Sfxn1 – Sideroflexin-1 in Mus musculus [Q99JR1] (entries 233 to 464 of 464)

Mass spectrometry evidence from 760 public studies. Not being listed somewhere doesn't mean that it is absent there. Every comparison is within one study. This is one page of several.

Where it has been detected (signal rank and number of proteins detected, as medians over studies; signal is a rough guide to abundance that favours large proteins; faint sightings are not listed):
RAW264.7 cells (Mus musculus with Streptococcus suis) — #1200 of 2800 (1 study)
iKras PDAC cells — #1600 of 5100 (1 study)
ML-1 cells — #1900 of 7000 (1 study)
lung — #1700 of 5800 (17 studies, middle half 1300 to 1900)
small intestine — #1800 of 6000 (2 studies, 1200 to 2300)
embryo head — #2000 of 7400 (1 study)
hippocampal CA pyramidal cell layer — #1400 of 3800 (1 study)
cortico-hippocampal neurons — #1400 of 3800 (1 study)
lung tumor — #1600 of 5000 (2 studies, 1100 to 2200)
MPC3 cells — #1200 of 2500 (1 study)
colon enterocytes — #900 of 1500 (1 study)
B16 cells — #1800 of 5600 (1 study)
nucleus accumbens — #980 of 1700 (4 studies, 520 to 2100)
monocytic MDSCs — #1000 of 1900 (1 study)
neocortex — #1700 of 5100 (1 study)
embryonic stem cells — #1700 of 4900 (26 studies, middle half 1400 to 2100)
bone marrow-derived macrophages (Mus musculus with Mycobacterium avium) — #1100 of 2100 (1 study)
ventral tegmental area — #1400 of 3200 (1 study)
bone marrow monocytes — #1600 of 4100 (1 study)
pericytes — #1700 of 5000 (1 study)
podocytes — #1900 of 5500 (2 studies, 1800 to 1900)
lung neutrophils — #1600 of 4000 (2 studies, 1300 to 1900)
colon crypt stem cells — #1000 of 1600 (1 study)
tail tendon — #1200 of 2300 (1 study)
lens — #1500 of 3200 (1 study)
bone marrow neutrophils — #1600 of 4000 (3 studies, 850 to 1800)
lymph node T cells — #2200 of 7000 (1 study)
mesangial cells — #1500 of 3500 (1 study)
B16-F10 cells — #2300 of 7400 (1 study)
spinal cord — #1600 of 3300 (3 studies, 1200 to 2100)
reticulocytes — #1200 of 2000 (1 study)
muscle satellite cells — #1400 of 2700 (1 study)
testis — #2100 of 5500 (8 studies, middle half 1900 to 2500)
forepaw — #1600 of 3500 (1 study)
alveolar macrophages — #1800 of 4000 (1 study)
forebrain excitatory neurons — #1900 of 4700 (1 study)
inhibitory forebrain neurons — #1700 of 3800 (1 study)
CGR8 cells — #2200 of 6000 (1 study)
CLU177 cells — #1900 of 4100 (1 study)
liver endothelial cells — #1900 of 4100 (1 study)
primary myoblasts — #2100 of 5000 (2 studies, 1400 to 2900)
cardiac endothelial cells — #1400 of 2100 (1 study)
synovial fluid cells — #1800 of 3100 (1 study)
lung tumor-derived cells — #1400 of 2000 (1 study)
muscle stem cells — #2500 of 5900 (2 studies, 1700 to 3200)
diaphragm — #2600 of 6100 (1 study)
cardiac outflow tract — #2600 of 6200 (1 study)
skin — #1700 of 2700 (3 studies, 1700 to 2600)
blastocyst — #2400 of 5200 (2 studies, 1600 to 3200)
muscle-tendon junction — #2000 of 3400 (1 study)
hippocampal graft (Homo sapiens with Mus musculus) — #3200 of 7600 (1 study)
skeletal muscle — #2800 of 5600 (4 studies, 1900 to 3900)
nucleus pulposus — #2400 of 4300 (1 study)
glomerular endothelial cells — #2400 of 4000 (1 study)
mini-oocytes — #3100 of 6000 (1 study)
C2C12 myotubes — #2400 of 3800 (3 studies, 1300 to 3400)
cardiomyocytes — #3000 of 5500 (1 study)
heart — #3100 of 5400 (6 studies, 2000 to 3900)
right atrium — #3200 of 5500 (2 studies, 3100 to 3400)
colon (Mus musculus with Citrobacter rodentium) — #3200 of 4700 (1 study)
right ventricle — #3400 of 4900 (1 study)
left atrium — #3500 of 5300 (2 studies, 3400 to 3600)
mammary xenograft tumor (Homo sapiens with Mus musculus) — #4700 of 8100 (1 study)

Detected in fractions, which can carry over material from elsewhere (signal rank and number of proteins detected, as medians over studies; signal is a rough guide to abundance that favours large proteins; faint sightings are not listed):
spleen, integral membranes — #98 of 2200 (1 study)
kidney, mitochondria — #94 of 1100 (2 studies, 67 to 120)
primary hepatocytes, insoluble fraction — #140 of 2200 (1 study)
prefrontal cortex, synaptic membranes — #160 of 3100 (1 study)
kidney, integral membranes — #130 of 1700 (1 study)
intestinal organoids, mitochondria — #180 of 2700 (1 study)
kidney tubular epithelial cells, mitochondria — #130 of 1400 (1 study)
mesothelial cells, membranes — #290 of 6000 (1 study)
bone marrow, membranes — #360 of 8500 (1 study)
brown adipocytes, mitochondria — #260 of 3200 (1 study)
cortical neuron neurites, neurites — #310 of 4500 (1 study)
hippocampus, synaptic membranes — #250 of 2900 (1 study)
hippocampus, autophagic vesicles — #200 of 1800 (1 study)
forebrain, integral membranes — #210 of 1900 (1 study)
retina, membranes — #260 of 2600 (2 studies, 190 to 320)
liver, cytoplasm — #400 of 6600 (1 study)
C2C12 cells, nucleus — #390 of 5800 (1 study)
lung, integral membranes — #250 of 2200 (1 study)
liver, mitochondria — #230 of 1800 (8 studies, middle half 210 to 330)
striatum, synaptic membranes — #280 of 2700 (2 studies, 170 to 380)
intestine, integral membranes — #240 of 1900 (1 study)
cortical neuron soma, soma — #440 of 5800 (1 study)
kidney, extracted fraction — #300 of 2300 (1 study)
brown adipose tissue, mitochondria — #220 of 1100 (6 studies, 190 to 480)
brain, mitochondria — #310 of 2400 (3 studies, 160 to 420)
frontal cortex, synaptosomes — #380 of 3000 (1 study)
induced regulatory T cells, cell surface — #360 of 2400 (1 study)
primary hepatocytes, culture medium — #390 of 2900 (1 study)
urinary bladder, integral membranes — #320 of 1800 (1 study)
hippocampus, synaptosomes — #430 of 3100 (5 studies, 260 to 590)
neocortex, polysomes — #350 of 2000 (1 study)
cerebral cortex, synaptosomes — #760 of 8100 (1 study)
brain microvessels, microvascular fragments — #830 of 9100 (1 study)
adipocytes, extracellular vesicles — #360 of 1800 (1 study)
splenic dendritic cells, intracellular compartment — #330 of 1500 (1 study)
cerebellum, synaptic membranes — #480 of 3000 (1 study)
brain, synaptoneurosomes — #580 of 4300 (1 study)
synaptosomes — #440 of 2300 (2 studies, 340 to 540)
brain, membranes — #580 of 3900 (3 studies, 370 to 630)
liver, membranes — #540 of 3500 (1 study)
striatum, synaptosomes — #830 of 7800 (1 study)
striatum synaptosomes, synaptosomes — #480 of 2500 (1 study)
striatum, synaptic mitochondria — #300 of 1000 (1 study)
hippocampus, P2 membrane fraction — #520 of 2900 (1 study)
embryonic stem cells, nucleus — #810 of 6700 (1 study)
brain, synaptic vesicles — #570 of 3100 (1 study)
inferior colliculus, synaptosome-enriched P2 fraction — #710 of 4700 (1 study)
small intestinal epithelial cells, membranes — #860 of 6400 (1 study)
brain, synaptosomes — #460 of 1800 (1 study)
hippocampus, FACS-sorted mossy fiber synaptosomes — #540 of 2400 (1 study)
brain, myelin — #440 of 1600 (1 study)
cerebral cortex, synaptoneurosomes — #870 of 5500 (2 studies, 500 to 1200)
GT1-7 cells, light organelle pellet — #750 of 3500 (1 study)
GT1-7 cells, mitochondria — #760 of 3400 (1 study)
embryonic fibroblasts, membranes — #860 of 3700 (1 study)
kidney, nuclear extract — #1300 of 7200 (1 study)
pancreas, soluble fraction — #990 of 4000 (1 study)
iKras PDAC cells, OOPS organic phase — #830 of 2800 (1 study)
gonadal white adipocytes, culture medium — #1400 of 6900 (1 study)
E0771 LM2 cells, plasma membrane — #960 of 3300 (1 study)
brain and spinal cord, myelin — #1100 of 4400 (1 study)
hepatic stellate cells, membranes — #1200 of 3900 (1 study)
liver, nuclear extract — #1500 of 6500 (1 study)
C2C12 cells, cytoplasm — #1700 of 6900 (1 study)

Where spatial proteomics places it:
mitochondrion — cortical neurons, primary neurons, liver, E14TG2a cells, RAW264.7 cells

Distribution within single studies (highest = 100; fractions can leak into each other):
kidney mitochondria 100, liver mitochondria 57, brown adipose tissue mitochondria 6, heart mitochondria 1
kidney 100, liver 56, brain 45
intestinal villus 100, intestinal crypt (Paneth cell-enriched) 55, intestinal smooth muscle 17
kidney 100, lung 29, spleen 18, thymus 13
BV-2 cells 100, cultured microglia 27, microglia 26
kidney 100, liver 50, brain 29
kidney 100, gonadal adipose tissue 92, subcutaneous white adipose tissue 70, liver 57, down to heart 8
dorsal spinal cord 100, sciatic nerve 57, dorsal root ganglion 52, paw skin 46
fractions of 4T1 cells: 2800 g pellet 100, motile vesicles 88, blebbisomes 85, large extracellular vesicles 14, down to small extracellular vesicles 1

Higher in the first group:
aorta segments of adult male Ldlr-/- mice; angiotensin II infusion vs saline: 2.2× (n=48)
splenic CD23+ B cells from mice, purified and stimulated in vitro; TLR9 ligand added vs none, in wild-type B cells stimulated with anti-IgM and anti-CD40: 1.4× (n=4)
splenic CD23+ B cells from mice, purified and stimulated in vitro; TLR9 ligand added vs none, in Rock1 knockout B cells stimulated with anti-IgM and anti-CD40: 1.3× (n=4)
single pre-implantation mouse embryos; mTOR inhibitor (5 days) vs normal E4.5: 1.8× (n=4)
C2C12 mouse myotubes; sorafenib vs DMSO: 1.8× (n=3)
mouse embryonic fibroblasts and early iPSC colonies during reprogramming with Yamanaka factors; CYLD-deficient vs wild-type, day 3 of reprogramming: 1.7× (n=3)
mouse embryonic fibroblasts and early iPSC colonies during reprogramming with Yamanaka factors; CYLD-deficient vs wild-type, day 4 of reprogramming: 1.6× (n=3)
mouse embryonic fibroblasts and early iPSC colonies during reprogramming with Yamanaka factors; day 3 vs day 0 of reprogramming, wild-type: 2× (n=3)
mouse embryonic fibroblasts and early iPSC colonies during reprogramming with Yamanaka factors; day 3 vs day 0 of reprogramming, CYLD-deficient: 1.7× (n=3)
mouse E14Tg2a embryonic stem cells; serum/LIF steady state vs 2iL ground state: 1.5× (n=3)
mouse E14Tg2a embryonic stem cells; CHIR99021 only (PD0325901 withdrawn) for 3 days vs 2iL: 1.6× (n=3)
mini-gut organoids grown from mouse Lgr5+ intestinal stem cells in Matrigel; differentiated enterocyte-like state (Wnt inhibition with IWP-2) vs crypt-like state (Wnt stimulation with CHIR99021): 2× (n=3)
mini-gut organoids grown in Matrigel from mouse Lgr5+ intestinal stem cells; differentiated (Wnt inhibition, IWP-2) vs crypt-like (Wnt stimulation, CHIR99021): 2× (n=3)
kidney of C57BL/6J mice; 4 weeks vs 1 week of age: 3× (n=10)
mitochondria isolated from liver of adult C3H/HeJ mice; DEN-induced tumor vs saline-treated liver: 1.7× (n=8)
liver of LAP-tTA/tetO-MYC mice; MYC-driven hepatocellular carcinoma (MYC on) vs normal liver (MYC off): 1.5× (n=9)
cultured primary mouse mast cells; IgE, IL-4 and IL-33 vs untreated: 1.5× (n=4)
oocyte-like cells (mini-oocytes) induced in culture from mouse embryonic stem cells vs fully grown oocytes collected from ovaries of mice; 4F mini-oocytes (day 21) vs in vivo fully grown oocytes: 4.7× (n=3)
oocyte-like cells (mini-oocytes) induced in culture from mouse embryonic stem cells vs fully grown oocytes collected from ovaries of mice; 8F mini-oocytes (day 21) vs in vivo fully grown oocytes: 5.4× (n=3)
primary hepatocytes isolated from liver of adult male C57BL/6NTac mice and 2D-cultured vs liver of adult male C57BL/6NTac mice; 24 h 2D culture of primary hepatocytes vs whole liver: 4.6× (n=8)
sorted blood reticulocytes of mice; Ube2h conditional knockout (Vav1-Cre) vs wild type: 1.5× (n=3)
right ventricle of adult mice; high-fat diet, L-NAME and chronic hypoxia vs standard chow diet: 1.6× (n=4)
right ventricle of adult mice; chronic hypoxia added to high-fat diet and L-NAME vs high-fat diet and L-NAME alone: 1.5× (n=5)
subcutaneous white adipose tissue of male C57BL/6J mice; cold (5 °C) vs thermoneutral (30 °C), 3 weeks: 2× (n=5)
testis of 11-month-old male mice; human aromatase overexpression (AROM+) vs wild type: 2× (n=3)
testis of six-week-old male C57 mice; NHWD870 (4 mg/kg, 3 weeks) vs untreated: 1.4× (n=3)

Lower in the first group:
3T3-L1 adipocytes differentiated in culture; Lactobacillus reuteri lysate vs untreated, day 8 of differentiation: 1.7× (n=4)
adipocyte-derived extracellular vesicles from epididymal white adipose tissue of male C57BL/6J mice, isolated by ultracentrifugation; obese vs lean mice, ultracentrifugation-isolated AdEVs: 3.4× (n=4)
EpCAM+ colonic epithelial cells sorted from distal colon of C57BL/6 mice; wild-type C. rodentium-attached cells (6 dpi) vs uninfected: 1.4× (n=3)
EpCAM+ colonic epithelial cells sorted from distal colon of C57BL/6 mice; CRM12 C. rodentium-attached cells (6 dpi) vs uninfected: 1.4× (n=3)
in vitro activated cytotoxic T lymphocytes from mouse, maintained in IL-2; Usp30 knockout vs wild type, IL-2 maintained: 3.8× (n=4)
in vitro activated cytotoxic T lymphocytes from mouse, maintained in IL-2; Usp30 knockout vs wild type, both restimulated with anti-CD3 for 4.5 h: 3.5× (n=4)
in vitro activated cytotoxic T lymphocytes from mouse, maintained in IL-2; Usp30 knockout vs wild type, both restimulated with anti-CD3 for 4.5 h plus cycloheximide: 4.2× (n=4)
epididymal visceral white adipose tissue of mice; 8 weeks high-fat diet vs 8 weeks regular chow: 3.9× (n=5)
epididymal visceral white adipose tissue of mice; 4 weeks high-fat diet then 4 weeks chow vs 8 weeks regular chow: 4.1× (n=5)
hearts of adult C57BL/6J mice; Alpk3 W1538X mutant (control AAV9) vs wild type: 1.6× (n=5)
immortalized bone-marrow-derived macrophages from mice; Pam3CSK4 priming then transfected Kdo2-lipid A vs untreated: quantified only in Untreated (n=3)
immortalized bone-marrow-derived macrophages from mice; Pam3CSK4 priming then transfected lipid IVa vs untreated: quantified only in Untreated (n=3)
inguinal white adipose tissue of adult male C57BL/6J mice; high-fat diet-induced obesity vs chow-fed control: 1.9× (n=5)
kidney of adult mice; unilateral ureteral obstruction vs sham operation: 4.5× (n=5)
liver of mice; advanced NASH (fibrotic) vs normal: 1.8× (n=8)
cytoplasmic fraction of livers from 3-month-old C57BL/6 mice; hepatocyte-specific Atg7 knockout vs control: 1.8×
cytoplasmic fraction of livers from 3-month-old C57BL/6 mice; hepatocyte Atg7 knockout with p62 S351A vs control: 1.8×
SILAC heavy-labelled mouse MIN6 insulinoma cells; lean-mouse adipocyte EVs (SEC) vs vehicle: 1.8× (n=4)
SILAC heavy-labelled mouse MIN6 insulinoma cells; lean-mouse adipocyte EVs (ultracentrifugation) vs vehicle: 1.6× (n=4)
SILAC heavy-labelled mouse MIN6 insulinoma cells; obese-mouse adipocyte EVs (ultracentrifugation) vs vehicle: 1.9× (n=4)
subcutaneous white adipose tissue of adult male C57BL/6 mice; high-fat diet vs control diet: 1.7× (n=6)
subcutaneous white adipose tissue of adult male C57BL/6 mice; high-fat diet in low responders vs control diet: 1.5× (n=5)
visceral white adipose tissue of adult male C57BL/6 mice; high-fat diet vs control diet: 2.9× (n=6)
visceral white adipose tissue of adult male C57BL/6 mice; high-fat diet in low responders vs control diet: 2.1× (n=6)

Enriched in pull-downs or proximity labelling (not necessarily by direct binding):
streptavidin pull-downs of biotinylated proteins from isolated cortical blood vessels of adult mice with astrocyte-specific AAV expression; astrocyte TurboID endfoot pull-down vs tdTomato control pull-down, both LPS-injected: 2.5× (n=3)
APEX2 proximity-labelling streptavidin pull-downs from mouse C2C12 myoblasts; Twinkle-K320E-APEX2 vs empty vector: quantified only in K320E-APEX2 (n=3)
Strep-Tactin pull-downs from short-term expanded primary CD4+ T cells of mice; CD5-OST pull-down vs wild-type control pull-down, not stimulated: 3.7× (n=3)
Strep-Tactin pull-downs from short-term expanded primary CD4+ T cells of mice; CD5-OST pull-down vs wild-type control pull-down, anti-CD3 and anti-CD4 stimulation for 30 s: 4.2× (n=3)
Strep-Tactin pull-downs from short-term expanded primary CD4+ T cells of mice; CD5-OST pull-down vs wild-type control pull-down, anti-CD3 and anti-CD4 stimulation for 120 s: 5.4× (n=3)
Strep-Tactin pull-downs from short-term expanded OT-I CD8+ T cells of mice; CD3ζ-OST pull-down vs untagged control, both stimulated with N4 for 30 s: 2.6× (n=3)
streptavidin pull-downs of biotinylated proteins from cultured mouse embryonic cortical neurons; Myc-BirA*-TRIM9 deltaRING pull-down vs Myc-BirA* alone: 3.4× (n=2)
streptavidin pull-downs of biotinylated proteins from cultured mouse embryonic cortical neurons; Myc-BirA*-TRIM67 deltaRING pull-down vs Myc-BirA* alone: 2× (n=2)
anti-FLAG pull-downs from Atg7 knockout mouse embryonic fibroblasts; ATG7(1) pull-down vs empty vector pull-down: 2.5× (n=3)
streptavidin pull-downs of mitochondrial proximity-labeled proteins from dissociated kidney cells of healthy C57BL/6 mice; photocatalyst CAT-S labeling vs no-catalyst control: 4.2× (n=3)

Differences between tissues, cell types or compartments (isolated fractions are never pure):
extracellular vesicles from mouse 4T1 breast cancer cells; MoVes vs small EVs: 110× higher (n=3)
extracellular vesicles from mouse 4T1 breast cancer cells; MoVes vs large EVs: 5.3× higher (n=3)
Mus musculus; brain capillary fraction vs whole brain lysate: 1.5× lower (n=4)
Mus musculus synaptic membranes; cerebellum vs hippocampus, males: 1.9× lower (n=4)
Mus musculus; GFP-positive interneurons vs GFP-negative cells, both from sham mice: 1.7× lower (n=6)
Mus musculus; GFP-positive interneurons vs GFP-negative cells, both sham: 2× lower (n=6)
Mus musculus; dorsal spinal cord vs dorsal root ganglia: 1.9× higher (n=6)
Mus musculus mitochondria; heart vs brown adipose tissue: 14× lower (n=5)
laser-capture microdissected regions of mouse small intestine; crypt region (Paneth cell-enriched) vs villi: 1.8× lower (n=3)
laser-capture microdissected regions of mouse small intestine; crypt region (Paneth cell-enriched) vs smooth muscle: 2.9× higher (n=3)
Mus musculus mitochondria; kidney vs liver: 1.7× higher (n=5)
Mus musculus; kidney vs brain: 2.2× higher (n=2)
Mus musculus; kidney vs brain: 3.4× higher (n=2)
Mus musculus nuclear extract; kidney vs liver, ZT7: 2.1× higher (n=3)
Mus musculus nuclear extract; kidney vs liver, ZT10: 1.9× higher (n=3)
Mus musculus; abscess vs cortex, 4 days post infection: 4.3× lower (n=3)
Mus musculus mitochondria; liver vs heart: 140× higher (n=5)
hepatocytes sorted by CD73 and E-cadherin from mouse liver; lobule layer 8 vs lobule layer 1: 800× higher (n=5)
Mus musculus; liver vs kidney: 1.3× lower (n=4)
Mus musculus; liver vs brain: 1.7× higher (n=2)
Mus musculus; lung vs kidney: 3.7× lower (n=3)
Mus musculus membranes; lung vs liver: 4.9× lower (n=3)
Mus musculus nuclear extract; lung vs liver, ZT7: 3.9× lower (n=3)
Mus musculus nuclear extract; lung vs liver, ZT10: 4× lower (n=3)
Mus musculus; mesangial cells vs endothelial cells: 2.7× higher (n=5)
Mus musculus; preCFU-E vs preMegE, both wild type: 1.5× higher (n=3)
heart tissue of mice; right atrium vs right ventricle: 1.8× higher (n=3)
Mus musculus; epithelial cell-enriched fraction vs whole jejunum tissue: 2× higher (n=9)
Mus musculus T-cell blasts; TIS vs parental cell lysate: 2.2× lower (n=3)
Mus musculus T-cell blasts; exosomes vs parental cell lysate: 3.4× lower (n=3)
Mus musculus T-cell blasts; TIS vs parental cell lysate: 2× lower (n=3)
Mus musculus T-cell blasts; exosomes vs parental cell lysate: 13× lower (n=3)
soleus muscle of mice, dissected into parts; tendon vs central muscle: 9× higher (n=4)
soleus muscle of mice, dissected into parts; tendon vs muscle-tendon junction: 5.9× higher (n=4)
Mus musculus; thymus vs spleen: 1.6× lower (n=3)